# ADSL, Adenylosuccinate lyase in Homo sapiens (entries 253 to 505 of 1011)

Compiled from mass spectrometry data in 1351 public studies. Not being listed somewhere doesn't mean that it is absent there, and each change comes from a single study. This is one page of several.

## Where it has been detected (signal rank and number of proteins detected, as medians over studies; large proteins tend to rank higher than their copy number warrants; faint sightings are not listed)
* ovarian clear cell carcinoma cells [rank 1200 of 6100 (1 study)]
* umbilical vein endothelial cells [rank 1100 of 5400 (5 studies, 1000 to 1800)]
* peripheral blood leukemia cells [rank 1100 of 5600 (3 studies, 990 to 1300)]
* SNU-423 cells [rank 1200 of 6600 (1 study)]
* synovial fibroblasts [rank 1200 of 6000 (1 study)]
* SiHa cells (Homo sapiens with Human papillomavirus type 16) [rank 950 of 3900 (1 study)]
* IGROV1 cells [rank 1100 of 5200 (1 study)]
* SUM159PT cells [rank 1100 of 5600 (5 studies, 620 to 1500)]
* prostate tumor orthograft (Homo sapiens with Mus musculus) [rank 830 of 3000 (1 study)]
* skin organoid epidermis [rank 1300 of 7100 (1 study)]
* LM3 cells [rank 1100 of 5300 (1 study)]
* AC16 cells [rank 1200 of 6500 (2 studies, 1200 to 1300)]
* pluripotent stem cell-derived neurons [rank 980 of 4100 (1 study)]
* SW1990 cells [rank 1300 of 7000 (1 study)]
* dermal lymphatic endothelial cells [rank 1000 of 4600 (1 study)]
* KURAMOCHI cells [rank 1100 of 5100 (1 study)]
* neural progenitor cells [rank 1200 of 5700 (5 studies, 970 to 1500)]
* LM2 cells [rank 1300 of 7400 (1 study)]
* urothelial tumoroids [rank 960 of 3800 (1 study)]
* pancreatic cancer cell lines [rank 920 of 3500 (1 study)]
* 2102Ep cells [rank 880 of 3200 (1 study)]
* MEL202 R625G-DEG cells [rank 1400 of 7900 (1 study)]
* LOUCY cells [rank 940 of 3600 (1 study)]
* MO3.13 cells [rank 700 of 2000 (3 studies, 390 to 820)]
* HepG2 cells [rank 1200 of 5800 (21 studies, middle half 1000 to 1500)]
* U937 cells [rank 1100 of 5400 (6 studies, 780 to 1600)]
* peripheral blood leukocytes [rank 1000 of 4100 (1 study)]
* GAMG cells [rank 1300 of 7000 (2 studies)]
* Caco-2 cells [rank 1100 of 4900 (6 studies, 550 to 2200)]
* synovial membrane [rank 1300 of 7000 (1 study)]
* right ventricle myocardium [rank 810 of 2600 (1 study)]
* umbilical cord blood [rank 740 of 2200 (1 study)]
* pancreatic duct-like organoids [rank 1100 of 5200 (2 studies, 1000 to 1300)]
* OVCAR-3 cells [rank 1500 of 8700 (2 studies, 980 to 2000)]
* ACHN cells [rank 940 of 3400 (1 study)]
* A549-ACE2 cells (Homo sapiens with Severe acute respiratory syndrome-related coronavirus) [rank 1200 of 5700 (1 study)]
* HFFF2 cells [rank 1300 of 6700 (1 study)]
* UPMM3 cells [rank 910 of 3200 (1 study)]
* A549-ACE2 cells (Homo sapiens with Severe acute respiratory syndrome coronavirus 2) [rank 1200 of 5700 (3 studies, 480 to 1300)]
* N/TERT keratinocytes [rank 1100 of 4700 (1 study)]
* internal thoracic artery endothelial cells [rank 890 of 3000 (1 study)]
* MCF10A cells [rank 1200 of 5600 (9 studies, middle half 1100 to 1400)]
* HEK293A cells [rank 1100 of 4400 (1 study)]
* LX-2 cells [rank 1400 of 7300 (2 studies)]
* Huh7 cells [rank 1400 of 7000 (12 studies, middle half 980 to 1700)]
* RPTEC/TERT1 cells [rank 940 of 3300 (2 studies, 930 to 940)]
* WPMY-1 cells [rank 900 of 3100 (1 study)]
* placenta barrier model [rank 1400 of 7000 (1 study)]
* A431/CCKBR cells [rank 970 of 3500 (1 study)]
* AML cells [rank 1300 of 5800 (4 studies, 680 to 2800)]
* H1299 cells [rank 1400 of 7300 (3 studies, 1300 to 1900)]
* A431 cells [rank 1300 of 6200 (4 studies, 1200 to 2800)]
* leukemic stem/progenitor cells [rank 1500 of 7800 (1 study)]
* chronic lymphocytic leukemia cells [rank 1000 of 3800 (3 studies, 960 to 1700)]
* A549 cells [rank 1300 of 6200 (29 studies, middle half 1100 to 1600)]
* Burkitt lymphoma tumor [rank 1200 of 4900 (1 study)]
* MIA PaCa-2 cells [rank 1200 of 5200 (11 studies, middle half 1100 to 1300)]
* microglia [rank 1400 of 7200 (1 study)]
* glioma stem cells [rank 1400 of 7000 (3 studies, 900 to 1400)]
* KM12C cells [rank 1400 of 6800 (1 study)]
* U251 cells [rank 1200 of 5400 (3 studies, 1100 to 1900)]
* T cells [rank 1000 of 3700 (7 studies, 470 to 1300)]
* HFFF2 cells (Homo sapiens with Human betaherpesvirus 5) [rank 1400 of 6800 (1 study)]
* trophoblast stem cells [rank 1200 of 5200 (2 studies, 790 to 1600)]
* cancer cell lines [rank 1400 of 6900 (2 studies, 1100 to 1700)]
* Caki-1 cells [rank 880 of 2800 (2 studies, 740 to 1000)]
* kidney tubular epithelial cells [rank 1600 of 9200 (1 study)]
* neuroepithelial stem cells [rank 950 of 3200 (1 study)]
* KMS-34 cells [rank 1100 of 4700 (1 study)]
* glioblastoma cells [rank 1300 of 6400 (5 studies, 590 to 2200)]
* NCI-H1568 cells [rank 1400 of 7200 (1 study)]
* OVCAR-8 cells [rank 1300 of 6000 (3 studies, 930 to 1500)]
* left ventricle myocardium [rank 880 of 2700 (2 studies, 590 to 1200)]
* LNCaP-abl cells [rank 730 of 1900 (1 study)]
* 451Lu cells [rank 1100 of 4000 (1 study)]
* low-density neutrophils [rank 960 of 3200 (1 study)]
* 92-1 cells [rank 920 of 2900 (1 study)]
* stem cell-derived cardiomyocyte aggregates [rank 1100 of 4000 (1 study)]
* intrahepatic cholangiocarcinoma cell lines [rank 870 of 2700 (1 study)]
* Huh-7 Lunet cells [rank 880 of 2700 (1 study)]
* A549 cells (Homo sapiens with Severe acute respiratory syndrome coronavirus 2) [rank 1100 of 4100 (4 studies, 750 to 1200)]
* brain endothelial cells [rank 1600 of 8500 (1 study)]
* H1975 cells [rank 930 of 3000 (1 study)]
* mobilized peripheral blood CD34+ cells [rank 1600 of 8300 (1 study)]
* HFFF-TERT fibroblasts (Homo sapiens with Human betaherpesvirus 5) [rank 1400 of 7000 (2 studies, 910 to 1900)]
* MDA-MB-435 cells [rank 770 of 2000 (1 study)]
* intestinal epithelial cell monolayers [rank 1300 of 5500 (1 study)]
* Huh7 cells (Homo sapiens with SARS coronavirus) [rank 1400 of 6500 (1 study)]
* UPMM2 cells [rank 940 of 3000 (1 study)]
* triple-negative breast cancer cells [rank 820 of 2300 (1 study)]
* HaCaT cells [rank 1200 of 4900 (6 studies, 1000 to 1700)]
* double-positive cells [rank 1300 of 5800 (1 study)]
* MDA-MB-415 cells [rank 1100 of 4000 (1 study)]
* T-ALL cells [rank 1200 of 4800 (2 studies, 1100 to 1300)]
* hESC-derived organoids [rank 1500 of 7200 (1 study)]
* BJ fibroblasts [rank 870 of 2500 (1 study)]
* induced regulatory T cells [rank 1000 of 3500 (1 study)]
* C-33 A cells [rank 650 of 1400 (1 study)]
* monocytes (Homo sapiens with Zika virus) [rank 940 of 2800 (1 study)]
* adrenal gland [rank 1500 of 6900 (2 studies, 1000 to 1900)]
* mammary epithelial and breast cancer cell lines [rank 1200 of 4300 (1 study)]
* HMEC-1 cells [rank 1000 of 3300 (1 study)]
* neutrophils [rank 970 of 3100 (4 studies, 830 to 1000)]
* bone marrow mesenchymal stem cells [rank 1300 of 5500 (2 studies)]
* pancreatic tumor [rank 1500 of 7600 (3 studies, 1500 to 2300)]
* anterior lens capsule [rank 1300 of 5500 (1 study)]
* JSQ-3 cells [rank 1000 of 3300 (1 study)]
* GP2d cells [rank 1400 of 6200 (1 study)]
* blood neutrophils [rank 1100 of 3800 (9 studies, middle half 970 to 1200)]
* MRC-5 cells (Homo sapiens with Simian adenovirus Y25 with Severe acute respiratory syndrome coronavirus 2) [rank 1400 of 5900 (1 study)]
* MRC-5 cells [rank 1200 of 4700 (2 studies, 1100 to 1400)]
* lung endothelial cells [rank 1700 of 8500 (1 study)]
* mesenchymal stem cells [rank 1400 of 6300 (3 studies, 1200 to 1900)]
* iPSC-derived astrocytes (Homo sapiens with JC polyomavirus) [rank 1600 of 7600 (1 study)]
* RPE1 cells [rank 1000 of 3000 (5 studies, 450 to 1100)]
* ovarian tumor [rank 1600 of 7300 (3 studies, 1500 to 1700)]
* articular chondrocytes [rank 1500 of 7200 (1 study)]
* peripheral blood mononuclear cells [rank 1400 of 5900 (5 studies, 960 to 1800)]
* MM6 cells [rank 1400 of 5900 (1 study)]
* Huh7 cells (Homo sapiens with MERS coronavirus) [rank 1500 of 6900 (1 study)]
* surgical drain fluid [rank 750 of 1700 (1 study)]
* iPSC-derived neuronal cells [rank 1600 of 7600 (1 study)]
* EA.hy926 cells [rank 1600 of 7900 (2 studies, 1500 to 1800)]
* Hs68 cells [rank 620 of 1200 (1 study)]
* endothelial colony forming cells [rank 1700 of 8300 (1 study)]
* Ishikawa cells [rank 1300 of 5400 (2 studies, 1300 to 1400)]
* Calu-3 cells [rank 1600 of 7400 (2 studies)]
* DU145 cells [rank 1500 of 6200 (2 studies, 860 to 2100)]
* skull [rank 1200 of 4200 (2 studies, 1100 to 1300)]
* H441 cells [rank 1600 of 7600 (3 studies, 1500 to 1800)]
* melanoma [rank 1600 of 7300 (3 studies, 520 to 1600)]
* MKL-1 cells (Homo sapiens with Merkel cell polyomavirus) [rank 1200 of 3900 (1 study)]
* KYSE-270 cells [rank 1700 of 8300 (1 study)]
* cholangiocytes [rank 1600 of 7500 (1 study)]
* AsPC-1 cells [rank 1200 of 4000 (3 studies, 800 to 1300)]
* HCCLM3 cells [rank 1400 of 5800 (1 study)]
* SNU-C5 cells (Homo sapiens with Escherichia coli) [rank 1800 of 9100 (1 study)]
* LNCaP AI cells [rank 1500 of 6700 (1 study)]
* kidney endothelial cells [rank 1700 of 8500 (1 study)]
* Hs 578T cells [rank 1400 of 5600 (2 studies)]
* HBEC3-KT cells [rank 1300 of 4600 (1 study)]
* WaGa cells (Homo sapiens with Merkel cell polyomavirus) [rank 1200 of 4200 (1 study)]
* podocytes [rank 980 of 2700 (2 studies)]
* UMRC-2 cells [rank 930 of 2400 (1 study)]
* WM-266-4 cells [rank 940 of 2500 (1 study)]
* BeWo b30 cells [rank 1200 of 4000 (1 study)]
* SQ20B cells [rank 1100 of 3200 (1 study)]
* THP-1 cells (Homo sapiens with Mycobacterium marinum) [rank 1000 of 3100 (1 study)]
* brain microvascular endothelial cells [rank 1300 of 4900 (5 studies, 1200 to 2200)]
* HEK293T cells (Homo sapiens with Human immunodeficiency virus 1) [rank 540 of 800 (1 study)]
* Mono-Mac-6 cells [rank 1500 of 6000 (1 study)]
* HFF-1 cells [rank 1300 of 4700 (4 studies, 1000 to 1800)]
* H1792 cells [rank 1000 of 2900 (1 study)]
* A549 cells (Homo sapiens with Influenza A virus) [rank 1600 of 7100 (4 studies, 950 to 3400)]
* OE19 cells [rank 1100 of 3200 (1 study)]
* iPSC-derived cardiac cells [rank 1600 of 6800 (1 study)]
* Hs 766T cells [rank 940 of 2400 (2 studies)]
* SK-OV-3 cells [rank 1300 of 4400 (4 studies, 940 to 1600)]
* peripheral blood AML blasts [rank 1400 of 5500 (1 study)]
* gastric tumor tissue immune cells [rank 790 of 1600 (1 study)]
* bronchial epithelial cells (Homo sapiens with Severe acute respiratory syndrome-related coronavirus) [rank 1400 of 5400 (1 study)]
* THP-1 macrophages [rank 1400 of 4800 (8 studies, middle half 1000 to 1500)]
* olfactory neuroepithelial cells [rank 1100 of 2900 (1 study)]
* breast [rank 1500 of 5900 (3 studies, 900 to 2200)]
* liver sinusoidal endothelial cells [rank 1600 of 6800 (1 study)]
* Hep3B2.1-7 cells [rank 1600 of 6600 (1 study)]
* cancer-associated fibroblasts [rank 1600 of 6700 (2 studies)]
* MDA-MB-468 cells [rank 1500 of 5600 (5 studies, 860 to 1600)]
* mesangial cells [rank 1600 of 6800 (1 study)]
* tumor [rank 1600 of 6200 (1 study)]
* SH-SY5Y cells [rank 1700 of 7500 (13 studies, middle half 1500 to 2000)]
* H1688 cells [rank 920 of 2200 (1 study)]
* Patu-T cells [rank 1000 of 2800 (1 study)]
* RD cells (Homo sapiens with Enterovirus A71) [rank 1000 of 2600 (1 study)]
* iPSC-derived cardiomyocytes [rank 1400 of 4600 (8 studies, middle half 950 to 1700)]
* lung [rank 1400 of 4700 (7 studies, 1100 to 2300)]
* kidney tubules [rank 1400 of 5000 (1 study)]
* pelvis [rank 1500 of 5400 (1 study)]
* osteoblasts [rank 1700 of 7100 (1 study)]
* HFF-1 cells (Homo sapiens with Monkeypox virus) [rank 1100 of 3000 (1 study)]
* blood outgrowth endothelial cells [rank 1800 of 8300 (1 study)]
* MUTZ-3 cells [rank 1300 of 4200 (1 study)]
* rectal cancer [rank 1300 of 4000 (1 study)]
* blood platelets [rank 1000 of 2600 (4 studies, 830 to 1700)]
* mammary xenograft tumor (Homo sapiens with Mus musculus) [rank 1800 of 8100 (1 study)]
* SU.86.86 cells [rank 1800 of 7900 (1 study)]
* bone marrow stromal cells [rank 1100 of 2800 (2 studies, 990 to 1200)]
* myoblasts [rank 1100 of 2700 (2 studies, 720 to 1400)]
* thrombus [rank 860 of 1800 (2 studies, 500 to 1200)]
* enteroids [rank 1600 of 6300 (1 study)]
* pancreatic cancer cells [rank 1600 of 6300 (3 studies, 1500 to 2600)]
* BT12 cells [rank 1000 of 2400 (1 study)]
* liver endothelial cells [rank 1900 of 8400 (1 study)]
* aortic endothelial cells [rank 1600 of 6100 (2 studies, 1500 to 1700)]
* patient-derived glioblastoma cells [rank 1300 of 4100 (1 study)]
* A-498 cells [rank 1500 of 5300 (2 studies, 1100 to 1900)]
* HPAC cells [rank 1000 of 2400 (3 studies, 840 to 1100)]
* iPSC-derived neural cells [rank 1900 of 8300 (1 study)]
* sonicate fluid [rank 900 of 1900 (2 studies, 650 to 1100)]
* CD4+ T cells [rank 1500 of 5200 (4 studies, 710 to 2500)]
* exocrine pancreas [rank 1600 of 5800 (2 studies)]
* iPSC-derived neurons [rank 1700 of 6800 (6 studies, 1200 to 3500)]
* glioblastoma stem cells [rank 1200 of 3400 (1 study)]
* HLE-B3 cells [rank 1400 of 4600 (1 study)]
* pancreatic islets [rank 1400 of 4700 (3 studies, 1400 to 2000)]
* PC-3 cells [rank 1700 of 6400 (9 studies, middle half 1300 to 1800)]
* neurons [rank 1600 of 5800 (1 study)]
* induced neurons [rank 1600 of 5900 (5 studies, 1400 to 2000)]
* KM12SM cells [rank 1700 of 6700 (1 study)]
* SW48 cells [rank 1200 of 3400 (1 study)]
* neuroblastoma cells [rank 1100 of 2700 (2 studies, 1000 to 1100)]
* 786-O cells [rank 920 of 1900 (2 studies, 790 to 1100)]
* HK-2 cells (Homo sapiens with Severe acute respiratory syndrome coronavirus 2) [rank 1400 of 4300 (1 study)]
* luminal progenitor cells [rank 1600 of 5800 (1 study)]
* OV231 cells [rank 1800 of 7200 (1 study)]
* U-87 MG cells [rank 1500 of 5200 (4 studies, 700 to 2600)]
* medulloblastoma [rank 1900 of 7700 (2 studies, 1700 to 2000)]
* LN-18 cells [rank 1000 of 2300 (1 study)]
* SNU-C5 cells [rank 1900 of 8000 (1 study)]
* carotid artery [rank 990 of 2200 (1 study)]
* bone marrow mesenchymal stromal cells [rank 1500 of 4800 (2 studies, 980 to 2000)]
* colorectal tumor [rank 1500 of 5100 (4 studies, 750 to 2400)]
* lung tumor [rank 1500 of 4700 (5 studies, 960 to 3100)]
* LS174T cells [rank 1500 of 4700 (2 studies, 1200 to 1800)]
* monocytes [rank 1200 of 2900 (4 studies, 970 to 1500)]
* cardiac organoids [rank 1600 of 5200 (2 studies, 1400 to 1700)]
* HCC38 cells [rank 670 of 960 (1 study)]
* HD-MB03 cells [rank 1400 of 4300 (2 studies, 1200 to 1600)]
* skin fibroblasts [rank 1400 of 4100 (9 studies, middle half 1300 to 1600)]
* kidney tubulointerstitium [rank 1800 of 6800 (1 study)]
* 3D bone model [rank 1300 of 3300 (1 study)]
* bile [rank 980 of 2000 (2 studies, 640 to 1300)]
* bronchial epithelial cells (Homo sapiens with Severe acute respiratory syndrome coronavirus 2) [rank 1600 of 5400 (1 study)]
* platelets [rank 1300 of 3300 (6 studies, 790 to 1800)]
* iPSC-derived podocytes [rank 1300 of 3400 (1 study)]
* vertebra [rank 1700 of 5700 (1 study)]
* foreskin fibroblasts [rank 1200 of 3000 (3 studies, 1200 to 1400)]
* left atrium [rank 1600 of 5300 (1 study)]
* HEL cells [rank 1600 of 5500 (1 study)]
* LPS141 cells [rank 1800 of 6600 (1 study)]
* IMR-32 cells [rank 1200 of 3200 (1 study)]
* macrophages [rank 1400 of 3900 (1 study)]
* CD8+ T cells [rank 1100 of 2600 (3 studies, 770 to 1200)]
* differentiated neural progenitor cells [rank 1700 of 5900 (1 study)]
* NCH82 cells [rank 1100 of 2600 (1 study)]
* cardiac endothelial cells [rank 2000 of 8400 (1 study)]
* monocyte-derived macrophages [rank 1600 of 5000 (8 studies, middle half 1200 to 1900)]
* prostate cancer organoids [rank 1900 of 7100 (1 study)]
* CFPAC-1 cells [rank 1000 of 2200 (2 studies, 940 to 1200)]
* medulloblastoma tumor [rank 2000 of 8300 (1 study)]
* gingival fibroblasts (Homo sapiens with Human alphaherpesvirus 1) [rank 1600 of 5200 (1 study)]
* QH cells [rank 1300 of 3500 (1 study)]
* carotid atherosclerotic plaque [rank 1500 of 4400 (1 study)]